## WAV2 (Alpha/beta hydrolase domain-containing protein WAV2), Arabidopsis thaliana [Q8RXP6]

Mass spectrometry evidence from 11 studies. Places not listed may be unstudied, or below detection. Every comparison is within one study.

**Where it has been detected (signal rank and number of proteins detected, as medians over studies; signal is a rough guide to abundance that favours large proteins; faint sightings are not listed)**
root  no. 2100 of 7600 (3 studies, 1900 to 2700)
cell suspension culture  no. 2100 of 4800 (1 study)
seedling  no. 2100 of 4900 (3 studies, 1900 to 2700)
whole plant  no. 2700 of 7600 (2 studies, 2200 to 3300)
seed  no. 3600 of 7800 (1 study)
leaf epidermis  no. 2500 of 3700 (1 study)

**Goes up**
seeds of Arabidopsis thaliana accession Cvi-0 vs seeds of Arabidopsis thaliana accession Col-0; Cvi-0 vs Col-0, imbibed seeds, monosomal fraction: 1.8-fold (n=3)

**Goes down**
Arabidopsis thaliana Col-0 plants; nitrogen starvation vs control with nitrogen: 2-fold (n=4)
Arabidopsis thaliana plants; nitrogen starvation vs control with nitrogen, in atg5 knockout: 1.9-fold (n=4)
Arabidopsis thaliana plants; nitrogen starvation vs control with nitrogen, in atg7 knockout: 2.3-fold (n=4)